**PXN (Paxillin), Sus scrofa**

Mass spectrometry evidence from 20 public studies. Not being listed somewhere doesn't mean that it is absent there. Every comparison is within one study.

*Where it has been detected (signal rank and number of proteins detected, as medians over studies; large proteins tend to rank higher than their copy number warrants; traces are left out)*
  airway leukocytes  rank 660 of 2400 (1 study)
  lung lower lobe  rank 770 of 3200 (1 study)
  lung  rank 930 of 4600 (1 study)
  lung  rank 930 of 4200 (2 studies, 680 to 1200)
  lung upper lobe  rank 800 of 2900 (1 study)
  artery  rank 700 of 2100 (1 study)
  longissimus dorsi muscle  rank 1500 of 5100 (1 study)
  glomerulus  rank 790 of 1400 (1 study)
  kidney  rank 1400 of 3300 (1 study)
  heart left ventricle  rank 1200 of 2400 (2 studies, 770 to 1700)
  liver  rank 1900 of 5600 (1 study)
  pancreatic ductal organoids  rank 2400 of 8300 (1 study)
  anterior pituitary cells  rank 2200 of 6400 (1 study)
  skeletal muscle  rank 1600 of 3000 (1 study)
  endometrium  rank 2200 of 5100 (1 study)
  IPEC-J2 cells (Sus scrofa with Salmonella enterica)  rank 1400 of 2100 (1 study)
  IPEC-J2 cells  rank 1400 of 2000 (1 study)
  stomach fundus  rank 1700 of 2400 (1 study)
  pancreas  rank 2900 of 6500 (2 studies, 2700 to 3000)
  cerebral cortex  rank 2700 of 4600 (1 study)

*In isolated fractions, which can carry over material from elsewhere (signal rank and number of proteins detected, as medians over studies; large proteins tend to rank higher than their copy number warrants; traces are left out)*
  artery, decellularized extracellular matrix  rank 680 of 2400 (1 study)